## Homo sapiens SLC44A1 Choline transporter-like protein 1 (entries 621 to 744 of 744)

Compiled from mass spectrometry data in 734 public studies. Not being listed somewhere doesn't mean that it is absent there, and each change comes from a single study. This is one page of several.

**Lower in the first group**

vaccinia virus 12 h vs 18 h mock, in human HFFF-TERT fibroblasts: 1.5x (n=3)
vaccinia virus 18 h vs 18 h mock, in human HFFF-TERT fibroblasts: 1.7x (n=3)
dengue virus 2 infection vs mock, in empty-vector control cells, in human Huh7.5 hepatoma cells transduced with lentivirus: 1.7x (n=5)
Ngn2-induced neurons (18 days) vs hiPSCs, in human hiPSC-derived Ngn2-induced neurons vs human hiPSCs: 3.5x (n=2)
day 1 vs day 0 of neuronal differentiation, in H9 human embryonic stem cells differentiating into induced neurons by NGN2 induction: 1.4x (n=2)
day 2 vs day 0 of neuronal differentiation, in H9 human embryonic stem cells differentiating into induced neurons by NGN2 induction: 1.4x (n=2)
day 4 vs day 0 of neuronal differentiation, in H9 human embryonic stem cells differentiating into induced neurons by NGN2 induction: 1.8x (n=2)
day 6 vs day 0 of neuronal differentiation, in H9 human embryonic stem cells differentiating into induced neurons by NGN2 induction: 1.9x (n=2); this study has 3 more such comparisons
9 days of differentiation vs undifferentiated iPSCs, in human iPSC-derived NGN2-induced glial-free excitatory neurons (igNeurons) differentiated from iPSCs: 2.6x (n=3)
day 40 neurons vs undifferentiated iPSCs, in human iPSC-derived NGN2-induced glial-free excitatory neurons (igNeurons) differentiated from iPSCs: 3.2x (n=3)
day 7 of neuronal induction vs undifferentiated iPSCs, in human iPSC-derived cells carrying doxycycline-inducible NGN2, cultured feeder-free: 3.1x (n=3)
day 14 of neuronal induction vs undifferentiated iPSCs, in human iPSC-derived cells carrying doxycycline-inducible NGN2, cultured feeder-free: 2.5x (n=3)
iPSC 201B7 vs parental dermal fibroblasts, in human induced pluripotent stem cells 201B7 vs human dermal fibroblasts HDF1388 in culture: 3.4x (n=3)
Crohn's disease vs healthy control, in intestinal biopsies (ileum or colon) from newly diagnosed, treatment-naive patients and healthy controls: 1.9x (n=67)
TNFα and IL-1β stimulation (14 days) vs unstimulated, in small extracellular vesicles from the supernatant of human iPSC-derived astrocytes: 2x (n=5)
day 60 vs day 5 of maturation, wild type, in human iPSC-derived cardiomyocytes: 7.7x (n=3)
day 7 of neuronal differentiation vs undifferentiated iPSCs, in human KOLF2.1J iPSCs differentiated into neurons in culture: 1.7x (n=5)
day 10 of neuronal differentiation vs undifferentiated iPSCs, in human KOLF2.1J iPSCs differentiated into neurons in culture: 3.3x (n=5)
day 14 of neuronal differentiation vs undifferentiated iPSCs, in human KOLF2.1J iPSCs differentiated into neurons in culture: 2.8x (n=5)
day 21 of neuronal differentiation vs undifferentiated iPSCs, in human KOLF2.1J iPSCs differentiated into neurons in culture: 2.5x (n=5)
day 28 of neuronal differentiation vs undifferentiated iPSCs, in human KOLF2.1J iPSCs differentiated into neurons in culture: 3.1x (n=5)
chronic BRAF-inhibitor resistant vs parental, both DMSO-treated, in human K029A melanoma cells: 1.6x (n=3)
pitavastatin plus GGPP vs pitavastatin alone, in BRAF-inhibitor resistant cells, in human K029A melanoma cells: 1.4x (n=3)
hepatocellular carcinoma vs intrahepatic cholangiocarcinoma on normal liver, in fresh-frozen tumour tissue from patients with liver or bile duct cancers: 2.5x (n=6)
LNCaP prostate cancer cells vs benign RWPE-1 cells, both in MEM, in human LNCaP prostate cancer cells vs human RWPE-1 benign prostate epithelial cells: 1.9x (n=3)
10 nM R1881 vs ethanol vehicle, in human LNCaP cells grown in charcoal-stripped serum medium: 1.5x (n=3)
interferon gamma (M1 polarisation) vs M-CSF-only control, in surface proteins of human monocyte-derived macrophages differentiated in culture from CD14+ blood monocytes: 2.7x (n=2)
interleukin-4 (M2a polarisation) vs M-CSF-only control, in surface proteins of human monocyte-derived macrophages differentiated in culture from CD14+ blood monocytes: 2.6x (n=2)
IGF1 supplementation vs none, day 3 of differentiation, in primary human myotubes differentiated in culture from skeletal muscle myoblasts in serum-free medium: 2.2x (n=4)
IGF1 supplementation vs none, day 5 of differentiation, in primary human myotubes differentiated in culture from skeletal muscle myoblasts in serum-free medium: 2.7x (n=4)
IGF1 supplementation vs none, day 7 of differentiation, in primary human myotubes differentiated in culture from skeletal muscle myoblasts in serum-free medium: 1.6x (n=4)
IGF1 supplementation vs none, day 8 of differentiation, in primary human myotubes differentiated in culture from skeletal muscle myoblasts in serum-free medium: 3.1x (n=4); this study has 3 more such comparisons
radioresistant OE33R vs parental radiosensitive OE33P, in human OE33 oesophageal adenocarcinoma cells: 1.9x (n=4)
PC3 prostate cancer cells vs benign RWPE-1 cells, both in MEM, in human PC3 prostate cancer cells vs human RWPE-1 benign prostate epithelial cells: 2.4x (n=3)
12 h after enzymatic dissociation vs undissociated monolayer, in human induced pluripotent stem cell-derived retinal pigment epithelium monolayers: 1.5x (n=3)
48 h after enzymatic dissociation vs undissociated monolayer, in human induced pluripotent stem cell-derived retinal pigment epithelium monolayers: 1.7x (n=3)
enlarged cells vs contact-inhibited cells, both in palbociclib for 6 days, in human RPE1 cells arrested in G1 with palbociclib: 1.8x (n=3)
rosiglitazone vs DMSO (8 days), in in vitro differentiated human SGBS adipocytes: 1.6x (n=3)
differentiated vs undifferentiated, wild type, in human SH-SY5Y neuroblastoma cells: quantified only in Undiff WT (n=3)
500 nM decitabine vs untreated, in human SKOV3-IP1 ovarian cancer cells: 3x (n=3)
ELX/TEZ/IVA treatment vs baseline before treatment, in sputum of people with cystic fibrosis: 1.8x (n=23)
PMA-differentiated M0 macrophages vs undifferentiated THP-1 monocytes, in PMA-differentiated human THP-1 macrophages vs human THP-1 cells: 2.8x (n=3)
DYRK1A knockdown (doxycycline 72 h) vs same cells without doxycycline, in human U251 glioblastoma cells carrying doxycycline-inducible shRNA: 2.2x (n=3)
temozolomide for 21 days vs untreated, in human U251 glioblastoma cells under continuous temozolomide treatment: 1.7x (n=5)
32 °C vs 37 °C in non-silencing control cells, in human U-2 OS osteosarcoma cells: quantified only in control 37 °C (n=4)
32 °C vs 37 °C in CPSF6 knockdown cells, in human U-2 OS osteosarcoma cells: quantified only in CPSF6 KD 37 °C (n=4)
DON plus prostratin vs untreated, in human U937 promonocytic cells: 1.3x (n=3)
TBXT-inhibiting DARPin D4 vs control DARPin E3_5, both with non-targeting sgRNA, in human UM-Chor1 chordoma cells expressing Cas9: 2.9x (n=3)
TBXT-inhibiting DARPin D4 vs control DARPin E3_5, both with IGFBP3 knockout, in human UM-Chor1 chordoma cells expressing Cas9: 2.7x (n=3)
MS chronic inactive lesion vs control white matter, in laser-microdissected formalin-fixed post-mortem human brain tissue: 18x (n=3)
MS chronic inactive lesion vs MS periplaque white matter, in laser-microdissected formalin-fixed post-mortem human brain tissue: 12x (n=3)

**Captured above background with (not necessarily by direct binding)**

extracellular vesicles vs conditioned medium, in extracellular vesicles from primary human adipose-derived stem/stromal cells cultured in serum-free medium vs conditioned medium of primary human adipose-derived stem/stromal cells cultured in serum-free medium: quantified only in ASC vesicles (n=3)
anti-PD-L1 proximity biotinylation pull-down vs IgG1 isotype control, in streptavidin pull-downs of surface proximity-biotinylated proteins from human BLM melanoma cells: 8x (n=3)
2E7 antibody pull-down vs control IgG pull-down, both with in situ crosslinking, in antibody pull-downs from live cultured human cells: quantified only in 2E7 crosslinked (n=2)
furan-biotin BF with NBS oxidation vs DMSO only, in avidin pull-downs from cultured human epithelial cells surface-labelled on ice: quantified only in BF + NBS (n=3)
TMEM192-3xHA vs TMEM192-2xFLAG IP, in parental cells, in lysosome immunoprecipitations from human 293T cells expressing tagged TMEM192: quantified only in PAR HA LysoIP (n=4)
TMEM192-3xHA vs TMEM192-2xFLAG IP, in TECPR2 mutant cells, in lysosome immunoprecipitations from human 293T cells expressing tagged TMEM192: 4.6x (n=4)
biotinylated glycoproteins vs non-biotinylated background, parental cells, in cell surface of human 293T cells: quantified only in PAR surface (n=4)
ZDHHC20(Y181G) vs wild-type ZDHHC20, both labelled with 18-Bz probe, in probe-labelled, click-enriched proteins from human HEK293T cells overexpressing ZDHHC20: quantified only in Y181G mutant (n=4)
with hydroxylamine vs without hydroxylamine, in acyl-biotin exchange pull-downs from human HEK293T cells: 7.5x (n=2)
E273T envelope pull-down vs control pull-down, in anti-FLAG pull-downs from human Huh7 cells expressing FLAG-tagged dengue virus envelope protein: quantified only in Huh7 E273T (n=3)
GFP-TSPN6 pull-down vs GFP alone, in anti-GFP pull-downs from human MCF-7 cells overexpressing GFP-tagged proteins vs anti-GFP pull-downs from human MCF-7 cells overexpressing GFP: 190x (n=4)
biotin-labelled surface pull-down vs no-biotin control, in surface-biotinylated proteins from human NCH82 glioblastoma cells: quantified only in NCH82 biotin (n=3)
surface-biotinylated capture vs control capture, hypoxia, in streptavidin pull-downs from patient-derived glioblastoma culture U3017MG: quantified only in Surface hypoxia (n=3)
endocytosed biotinylated capture vs control capture, hypoxia, in streptavidin pull-downs from patient-derived glioblastoma culture U3017MG: quantified only in Endocytosed hypoxia (n=3)
surface biotinylation pull-down vs non-biotinylated control, in KMT2A-rearranged B-cell precursor acute lymphoblastic leukemia patient-derived xenograft cells isolated from spleens of NSG mice: quantified only in Biotinylated (n=11)
probe 1 vs Navtemadlin alone without probe, in streptavidin-enriched proteins from human SJSA-1 cells photo-crosslinked with clickable probes: quantified only in Probe 1 (n=4)
probe 2 vs Navtemadlin alone without probe, in streptavidin-enriched proteins from human SJSA-1 cells photo-crosslinked with clickable probes: quantified only in Probe 2 (n=4)
OB-b3 probe (1 µM) vs null probe (20 µM), in biotin-azide Neutravidin pull-downs of photo-crosslinked probe-labelled proteins from human SJSA-1 cells: 4.4x (n=4)
OP-1 probe (10 µM) vs null probe (20 µM), in biotin-azide Neutravidin pull-downs of photo-crosslinked probe-labelled proteins from human SJSA-1 cells: 3.2x (n=4)
PP-2 probe (5 µM) vs null probe (20 µM), in biotin-azide Neutravidin pull-downs of photo-crosslinked probe-labelled proteins from human SJSA-1 cells: 4.8x (n=4)
OB-b3 probe vs parent compound OB-b alone, in streptavidin-type (NeutrAvidin) enrichment of probe-labelled proteins from human SJSA-1 cells: quantified only in probe (n=4)
probe PP-2 vs parent compound without probe, in biotin-neutravidin enrichments of photo-crosslinked, clicked proteins from human SJSA-1 osteosarcoma cells: quantified only in probe (n=4)
basolateral biotinylated pull-down vs non-biotinylated background, in NeutrAvidin pull-downs from polarized human T84 cell monolayers on transwell inserts: 20x (n=4)
biotin-labelled surface pull-down vs no-biotin control, in surface-biotinylated proteins from human U-87 MG glioblastoma cells: quantified only in U87 biotin (n=3)
surface-biotinylated capture vs control capture, normoxia, in streptavidin pull-downs from human U87MG glioma cells: quantified only in Surface normoxia (n=3)
surface-biotinylated capture vs control capture, hypoxia, in streptavidin pull-downs from human U87MG glioma cells: quantified only in Surface hypoxia (n=3)
endocytosed biotinylated capture vs control capture, normoxia, in streptavidin pull-downs from human U87MG glioma cells: quantified only in Endocytosed normoxia (n=3)
endocytosed biotinylated capture vs control capture, hypoxia, in streptavidin pull-downs from human U87MG glioma cells: quantified only in Endocytosed hypoxia (n=3)

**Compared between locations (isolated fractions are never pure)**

adipocyte-fraction EVs vs stromal vascular fraction EVs, in Homo sapiens extracellular vesicles: 3.7x lower (n=11)
primary adipocytes vs stromal vascular fraction, in Homo sapiens: 1.8x lower (n=7)
P1 subpopulation vs unfractionated bulk sEVs, in Homo sapiens cardiac progenitor cells extracellular vesicles: 2.1x higher (n=4)
P2 subpopulation vs unfractionated bulk sEVs, in Homo sapiens cardiac progenitor cells extracellular vesicles: 3x higher (n=4)
P3 vs P2 subpopulation, in small extracellular vesicles from human cardiac progenitor cell cultures, SEC-separated: 2.3x lower (n=4)
membrane/organelle fraction vs cytosol, resting cells, in Homo sapiens CD4+ T cells: 1.8x higher (n=3)
isolated cerebral vessels vs bulk cortical tissue, in cortical brain tissue of healthy adult humans: 4.4x lower (n=4)
exomeres vs extracellular vesicle pellet, 2D culture, in conditioned medium of human DiFi colorectal cancer cells: quantified only in EV pellet 2D (n=3)
supermeres vs extracellular vesicle pellet, 2D culture, in conditioned medium of human DiFi colorectal cancer cells: quantified only in EV pellet 2D (n=3)
exomeres vs extracellular vesicle pellet, 3D culture, in conditioned medium of human DiFi colorectal cancer cells: quantified only in EV pellet 3D (n=3)
supermeres vs extracellular vesicle pellet, 3D culture, in conditioned medium of human DiFi colorectal cancer cells: quantified only in EV pellet 3D (n=3)
non-vesicular fraction vs small EVs, in conditioned medium of human DiFi colorectal cancer cells grown in a 3D hollow-fiber bioreactor: 22x lower (n=4)
embryonic stem cells vs foreskin fibroblasts, in Homo sapiens: 3x lower (n=3)
nuclear vs cytoplasmic fraction, mock-infected, in Homo sapiens foreskin fibroblasts: 2.6x lower (n=3)
plasma membrane vs crude membrane in HBMEC/ciB cells, in Homo sapiens HBMEC/ciB cells: 2x higher (n=3)
plasma membrane vs crude membrane in hCMEC/D3 cells, in Homo sapiens hCMEC/D3 cells: 2x higher (n=3)
nuclear fraction vs cytoplasmic fraction, in Homo sapiens HEK293F cells: quantified only in cytoplasm input (n=4)
HUVECs vs iPSCs, in Homo sapiens: 4.5x lower (n=3)
30,000 g pellet vs 10,000 g pellet, in extracellular vesicles from conditioned medium of human Jurkat cells: 1.9x higher (n=3)
100,000 g pellet vs 10,000 g pellet, in extracellular vesicles from conditioned medium of human Jurkat cells: 4.1x higher (n=3)
low-density vs normal-density neutrophils, both from G-CSF-treated donors, in Homo sapiens: 5.5x higher (n=6)
stroma vs tumor epithelium, in Homo sapiens: 2.2x higher (n=15)
RS4;11 B-ALL cells vs EBV B lymphoblastoid cells, in Homo sapiens cell surface: 5.7x higher (n=3)
skull vs pelvis, in Homo sapiens: 2x lower (n=15)
small extracellular vesicles vs cell lysate, in human SW480 colorectal cancer cells: quantified only in SW480 sEV (n=3)
large extracellular vesicles vs cell lysate, in human SW480 colorectal cancer cells: quantified only in SW480 lEV (n=3)
fibroblast-like synoviocytes vs mesenchymal stromal cells, in Homo sapiens: 1.8x higher (n=5)
purified myelin vs white matter homogenate, in Homo sapiens white matter: 2.2x higher (n=2)
white matter vs cortex in control brain, in laser-microdissected formalin-fixed post-mortem human brain tissue: 11x higher (n=3)

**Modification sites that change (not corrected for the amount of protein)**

S644 phosphorylation (Q8WWI5): hypoxia and glucose deprivation vs normoxia and glucose-replete, in human 5637 bladder cancer cells: 2.6x higher (n=3)
S644 phosphorylation (Q8WWI5): 30 min anti-IgM stimulation vs unstimulated, both with DMSO solvent, in human BL-2 Burkitt lymphoma cells: 1.9x lower (n=2)
S644 phosphorylation (Q8WWI5): overnight delay vs direct processing, both snap-frozen, in mononuclear cells from acute myeloid leukemia patient blood, snap-frozen: 2.3x lower (n=2)
S644 phosphorylation (Q8WWI5): lapatinib (24 h) vs DMSO, in human OE19 oesophageal adenocarcinoma cells: 1.9x higher (n=3)
S644 phosphorylation (Q8WWI5): 2 µM rosiglitazone vs solvent control, in differentiated human SGBS adipocytes at day 12: quantified only in solvent (n=4)
S644 phosphorylation (Q8WWI5): differentiated adipocytes (solvent) vs preadipocytes, in differentiated human SGBS adipocytes at day 12 vs human SGBS preadipocytes: quantified only in solvent (n=4)
S644 phosphorylation (Q8WWI5): 8 days vs 0 min of differentiation, in human pluripotent stem cells differentiating into cerebral organoids: 1.3x lower (n=4)
S644 phosphorylation (Q8WWI5): MRTX1257 (72 h) vs DMSO, in human SW837 colorectal cancer cells: 1.6x higher (n=4)
S652 phosphorylation (Q8WWI5): 10% serum (10 min) vs untreated, in human cardiac myocytes (HCM) in culture: 13x higher (n=4)
S652 phosphorylation (Q8WWI5): 10% serum (10 min) vs untreated, in human ML-1 cells: 15x higher (n=4)
S652 phosphorylation (Q8WWI5): SCF (8 min) vs untreated, in human skin-derived mast cells cultured from skin: 1.9x higher (n=3)
S652 phosphorylation (Q8WWI5): SCF (30 min) vs untreated, in human skin-derived mast cells cultured from skin: 2.8x higher (n=3)
S652 phosphorylation (Q8WWI5): SCF (8 min) vs untreated, in human skin-derived mast cells cultured from foreskin tissue: 1.9x higher (n=3)
S652 phosphorylation (Q8WWI5): SCF (30 min) vs untreated, in human skin-derived mast cells cultured from foreskin tissue: 2.8x higher (n=3)
S655 phosphorylation (Q8WWI5): SCF (30 min) vs untreated, in human skin-derived mast cells cultured from skin: 2.8x higher (n=3)
S655 phosphorylation (Q8WWI5): SCF (30 min) vs untreated, in human skin-derived mast cells cultured from foreskin tissue: 2.8x higher (n=3)